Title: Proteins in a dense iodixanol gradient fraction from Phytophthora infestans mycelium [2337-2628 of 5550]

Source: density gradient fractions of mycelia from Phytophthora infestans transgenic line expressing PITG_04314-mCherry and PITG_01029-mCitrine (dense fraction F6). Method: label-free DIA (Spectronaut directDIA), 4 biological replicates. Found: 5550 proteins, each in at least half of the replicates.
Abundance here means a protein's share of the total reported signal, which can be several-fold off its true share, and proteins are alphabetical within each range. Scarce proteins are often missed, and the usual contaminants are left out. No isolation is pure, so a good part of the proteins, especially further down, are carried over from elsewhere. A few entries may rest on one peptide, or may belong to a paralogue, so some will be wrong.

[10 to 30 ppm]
conserved hypothetical protein (PITG_00067); vacuolar-sorting receptor, putative (PITG_00170); tryptophan synthase, putative (PITG_00221); Delta(3,5)-Delta(2,4)-dienoyl-CoA isomerase, putative (PITG_00264); glutamate carboxypeptidase, putative (PITG_00289); dihydroflavonol-4-reductase, putative (PITG_00333); formate-tetrahydrofolate ligase (PITG_00543); crinkler (CRN) family protein, putative (PITG_00601); conserved hypothetical protein (PITG_00649); 2OG-Fe(II) oxygenase superfamily protein (PITG_00871); PITG_01291; serine palmitoyltransferase, putative (PITG_01605); conserved hypothetical protein (PITG_01674); RNA polymerase II-associated protein, putative (PITG_01750); conserved hypothetical protein (PITG_01751); monothiol glutaredoxin-5, mitochondrial precursor (PITG_01771); kinesin-like protein (PITG_01850); enoyl- (PITG_01970); phenylalanine-4-hydroxylase, henna-like protein (PITG_02210); kinesin-like protein (PITG_02343).
conserved hypothetical protein (PITG_02516); vacuolar protein sorting-associated protein, putative (PITG_02696); conserved hypothetical protein (PITG_02792); conserved hypothetical protein (PITG_02889); conserved hypothetical protein (PITG_03012); hypothetical protein (PITG_03168); myosin-like protein (PITG_03288); conserved hypothetical protein (PITG_03375); chromodomain-helicase-DNA-binding protein 1 (PITG_03500); serine/threonine-protein phosphatase 2A regulatory subunit B', putative (PITG_03711); conserved hypothetical protein (PITG_03795); conserved hypothetical protein (PITG_04509); conserved hypothetical protein (PITG_04546); exportin-like protein (PITG_04651); cleavage induced conserved hypothetical protein (PITG_04701); arginase (PITG_04851); conserved hypothetical protein (PITG_05303); conserved hypothetical protein (PITG_05505); catalase-peroxidase, putative (PITG_05579); UDP-glucose 4-epimerase, putative (PITG_05617).
conserved hypothetical protein (PITG_05689); mitochondrial import inner membrane translocase subunit, putative (PITG_05927); conserved hypothetical protein (PITG_06114); Cullin family protein, putative (PITG_06199); conserved hypothetical protein (PITG_06258); U3 small nucleolar ribonucleoprotein protein IMP3 (PITG_06262); hypothetical protein (PITG_06324); conserved hypothetical protein (PITG_06662); conserved hypothetical protein (PITG_06723); conserved hypothetical protein (PITG_06895); oxidoreductase, putative (PITG_06969); serine protease family S10, putative (PITG_07164); mitogen-activated protein kinase (PITG_07274); conserved hypothetical protein (PITG_07342); conserved hypothetical protein (PITG_07571); conserved hypothetical protein (PITG_07657); cytochrome P450, putative (PITG_07699); phosphatidylinositide phosphatase SAC1-like protein (PITG_08184); U2-associated splicing factor, putative (PITG_08211); conserved hypothetical protein (PITG_08299).
endomembrane protein 70-like protein, putative (PITG_08609); Mitochondrial Protein Translocase (MPT) Family (PITG_09441); mitochondrial carnitine/acylcarnitine carrier protein, putative (PITG_09538); inositol monophosphatase, putative (PITG_09566); type II inositol-3,4-bisphosphate 4-phosphatase, putative (PITG_09930); conserved hypothetical protein (PITG_10006); conserved hypothetical protein (PITG_10351); translation initiation factor eIF-2B subunit beta, putative (PITG_10480); conserved hypothetical protein (PITG_10501); spermidine synthase, putative (PITG_10866); conserved hypothetical protein (PITG_10921); conserved hypothetical protein (PITG_11071); conserved hypothetical protein (PITG_11232); Annexin (Annexin) Family (PITG_11327); conserved hypothetical protein (PITG_11450); voltage-gated potassium channel subunit beta, putative (PITG_11638); N-terminal kinase-like protein (PITG_12105); lysosomal Pro-X carboxypeptidase, putative (PITG_12259); rRNA-processing protein, putative (PITG_12292); rRNA-processing protein FCF1 (PITG_12305).
conserved hypothetical protein (PITG_12309); conserved hypothetical protein (PITG_12348); autophagocytosis associated protein, putative (PITG_12575); porphobilinogen deaminase (PITG_12930); elicitin-like protein (PITG_13114); beclin-1-like protein (PITG_13224); metalloprotease family M16C, putative (PITG_13437); conserved hypothetical protein (PITG_13776); 4-coumarate-CoA ligase, putative (PITG_13889); conserved hypothetical protein (PITG_14108); conserved hypothetical protein (PITG_14221); conserved hypothetical protein (PITG_14286); conserved hypothetical protein (PITG_14407); GPI ethanolamine phosphate transferase, putative (PITG_14765); conserved hypothetical protein (PITG_14847); conserved hypothetical protein (PITG_14914); prefoldin subunit, putative (PITG_14988); calpain-like protein (PITG_15817); phosphatidylinositide phosphatase SAC1 (PITG_16132); conserved hypothetical protein (PITG_16322).
conserved hypothetical protein (PITG_16563); Crinkler (CRN) family protein (PITG_16598); Crinkler (CRN) family protein (PITG_16623); conserved hypothetical protein (PITG_16733); elongation of very long chain fatty acids protein, putative (PITG_16760); 3-hydroxy-3-methylglutaryl-coenzyme A reductase, putative (PITG_16807); conserved hypothetical protein (PITG_17258); charged multivesicular body protein 2a (PITG_17335); serine protease family S09A, putative (PITG_17550); conserved hypothetical protein (PITG_17600); putative GPI-anchored serine-threonine rich hypothetical protein (PITG_17828); Hypothetical protein (PITG_17829); conserved hypothetical protein (PITG_17950); conserved hypothetical protein (PITG_18011); alcohol dehydrogenase, putative (PITG_18334); conserved hypothetical protein (PITG_18455); translation initiation factor eIF-2B subunit alpha, putative (PITG_18518); kinesin-like protein (PITG_18579); conserved hypothetical protein (PITG_18748); conserved hypothetical protein (PITG_19049).
conserved hypothetical protein (PITG_19119); conserved hypothetical protein (PITG_19735); ORM1-like protein (PITG_20192); conserved hypothetical protein (PITG_20344); nuclear transport factor, putative (PITG_20743); transportin-like protein (PITG_21176); conserved hypothetical protein (PITG_21377); conserved hypothetical protein (PITG_23191); 4-nitrophenylphosphatase, putative (PITG_23205).

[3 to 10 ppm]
programmed cell death 6-interacting protein, putative (PITG_00148); conserved hypothetical protein (PITG_00320); tetratricopeptide repeat protein, putative (PITG_00473); elongator complex protein 1, putative (PITG_00575); Rab1 family GTPase, putative (PITG_00681); N-acetylglucosamine-1-phosphotransferase subunits alpha/beta, putative (PITG_00725); proline synthetase co-transcribed bacterial protein (PITG_00943); conserved hypothetical protein (PITG_00954); gamma-tubulin complex component, putative (PITG_01154); hypothetical protein (PITG_01216); conserved hypothetical protein (PITG_01224); chorismate mutase, putative (PITG_01245); D-Tyr-tRNA(Tyr) deacylase (PITG_01296); conserved hypothetical protein (PITG_01313); lysophospholipid acyltransferase, putative (PITG_01330); conserved hypothetical protein (PITG_01340); CBL-interacting serine/threonine-protein kinase, putative (PITG_01480); conserved hypothetical protein (PITG_01527); ubiquitin activating enzyme, E1 family, putative (PITG_01788); DNA repair protein, putative (PITG_01975); DNA repair protein, putative (PITG_01976); conserved hypothetical protein (PITG_02205).
conserved hypothetical protein (PITG_02336); C2 domain-containing protein, putative (PITG_02380); cysteine protease family C01A, putative (PITG_02423); conserved hypothetical protein (PITG_02553); conserved hypothetical protein (PITG_02588); protein kinase, putative (PITG_02762); conserved hypothetical protein (PITG_02764); L-allo-threonine aldolase (PITG_02857); conserved hypothetical protein (PITG_02924); conserved hypothetical protein (PITG_02977); conserved hypothetical protein (PITG_03110); conserved hypothetical protein (PITG_03146); tRNA isopentenyltransferase, putative (PITG_03158); conserved hypothetical protein (PITG_03200); histidyl-tRNA synthetase, putative (PITG_03399); conserved hypothetical protein (PITG_03506); COP9 signalosome complex subunit 5, putative (PITG_03561); vacuolar protein-sorting-associated protein, putative (PITG_03646); bifunctional folD protein (PITG_03681); conserved hypothetical protein (PITG_03759); actin-like protein (PITG_03874); alkyldihydroxyacetonephosphate synthase, peroxisomal, putative (PITG_04062).
hypothetical protein (PITG_04079); conserved hypothetical protein (PITG_04229); conserved hypothetical protein (PITG_04573); conserved hypothetical protein (PITG_04676); protein kinase, putative (PITG_04682); conserved hypothetical protein (PITG_04729); conserved hypothetical protein (PITG_04905); conserved hypothetical protein (PITG_05234); guanine deaminase, putative (PITG_05263); conserved hypothetical protein (PITG_05404); Major Facilitator Superfamily (MFS) (PITG_05426); conserved hypothetical protein (PITG_05429); conserved hypothetical protein (PITG_05469); conserved hypothetical protein (PITG_05506); NAD-dependent glycerol-3-phosphate dehydrogenase (PITG_05696); pterin-4-alpha-carbinolamine dehydratase (PITG_05850); conserved hypothetical protein (PITG_06215); protein kinase, putative (PITG_06223); dihydroxyacetone kinase, putative (PITG_06260); conserved hypothetical protein (PITG_06281); conserved hypothetical protein (PITG_06285); conserved hypothetical protein (PITG_06363).
conserved hypothetical protein (PITG_06599); conserved hypothetical protein (PITG_06735); conserved hypothetical protein (PITG_06792); SEC1 family transporter SLY1 (PITG_06920); conserved hypothetical protein (PITG_06970); aspartate carbamoyltransferase (PITG_06979); phosphatidylinositol kinase (PITG_07289); histone acetyltransferase, putative (PITG_07302); conserved hypothetical protein (PITG_07422); conserved hypothetical protein (PITG_07765); DNA topoisomerase 2 (PITG_07823); autophagy-related protein, putative (PITG_07865); conserved hypothetical protein (PITG_07882); synaptobrevin-like protein (PITG_07914); conserved hypothetical protein (PITG_07915); conserved hypothetical protein (PITG_07974); conserved hypothetical protein (PITG_08084); conserved hypothetical protein (PITG_08139); conserved hypothetical protein (PITG_08188); vacuolar protein sorting-associated protein, putative (PITG_08230); conserved hypothetical protein (PITG_08446); conserved hypothetical protein (PITG_08552).
cell 5A endo-1,4-betaglucanase, putative (PITG_08613); conserved hypothetical protein (PITG_08800); FKBP-type peptidyl-prolyl cis-trans isomerase, putative (PITG_08851); conserved hypothetical protein (PITG_08970); conserved hypothetical protein (PITG_09211); conserved hypothetical protein (PITG_09315); conserved hypothetical protein (PITG_09436); DNA-directed RNA polymerase I, II, and III subunit rpabc3, putative (PITG_09712); conserved hypothetical protein (PITG_09753); regulator of chromosome condensation (RCC1)-like protein (PITG_09855); fatty acyl-CoA reductase, putative (PITG_10034); UDP-sugar pyrophospharylase, putative (PITG_10315); nitric oxide synthase-interacting protein, putative (PITG_10394); conserved hypothetical protein (PITG_10420); CAD protein (PITG_10452); pre-mRNA-splicing factor 18, putative (PITG_10482); ubiquitin-specific protease, putative (PITG_10821); conserved hypothetical protein (PITG_10895); conserved hypothetical protein (PITG_11451); long-chain-fatty-acid-CoA ligase, putative (PITG_11656); CLPTM1-like membrane protein, putative (PITG_11701); lectin, putative (PITG_11703).
DNA replication licensing factor MCM7 (PITG_11912); conserved hypothetical protein (PITG_11982); conserved hypothetical protein (PITG_11997); conserved hypothetical protein (PITG_12049); DIS3-like exonuclease 1, putative (PITG_12269); GTP-binding protein, putative (PITG_12454); conserved hypothetical protein (PITG_12873); conserved hypothetical protein (PITG_13070); conserved hypothetical protein (PITG_13134); sphingolipid delta(4)-desaturase DES1-like protein (PITG_13403); secreted RxLR effector peptide protein, putative (PITG_13550); conserved hypothetical protein (PITG_13773); protein phosphatase 1 regulatory subunit, putative (PITG_13999); pre-mRNA-splicing factor ATP-dependent RNA helicase, putative (PITG_14009); alcohol dehydrogenase, putative (PITG_14057); protein kinase, putative (PITG_14413); lariat debranching enzyme B (PITG_14566); 1-(5-phosphoribosyl)-5- (PITG_14634); histidinol dehydrogenase, putative (PITG_15294); general transcription factor IIH subunit, putative (PITG_15486); nucampholin (PITG_15623); conserved hypothetical protein (PITG_15641).
transmembrane protein, putative (PITG_15852); serine protease family S33, putative (PITG_15958); conserved hypothetical protein (PITG_16206); conserved hypothetical protein (PITG_16211); GTP-binding protein, putative (PITG_16555); DNA polymerase alpha/epsilon subunit B, putative (PITG_16691); metalloprotease family M67A, putative (PITG_16722); conserved hypothetical protein (PITG_16814); transglutaminase elicitor M81D (PITG_16959); regulator of microtubule dynamics protein, putative (PITG_17263); ras-specific guanine nucleotide-releasing factor, putative (PITG_17387); vacuolar protein sorting-associating protein, putative (PITG_17455); conserved hypothetical protein (PITG_17597); conserved hypothetical protein (PITG_17726); conserved hypothetical protein (PITG_18245); oxidoreductase family, putative (PITG_18299); conserved hypothetical protein (PITG_18396); Rab6 family GTPase, putative (PITG_18713); conserved hypothetical protein (PITG_18860); tRNA nucleotidyltransferase, putative (PITG_18998); chromatin structure-remodeling complex subunit snf21-like protein (PITG_19037); conserved hypothetical protein (PITG_19044).
conserved hypothetical protein (PITG_19113); sister chromatid cohesion protein PDS5 (PITG_19436); conserved hypothetical protein (PITG_19590); sphingosine kinase, putative (PITG_19886); conserved hypothetical protein (PITG_19916); conserved hypothetical protein (PITG_20043); glycoside hydrolase, putative (PITG_20319); homoserine O-acetyltransferase, putative (PITG_21619); conserved hypothetical protein (PITG_22358).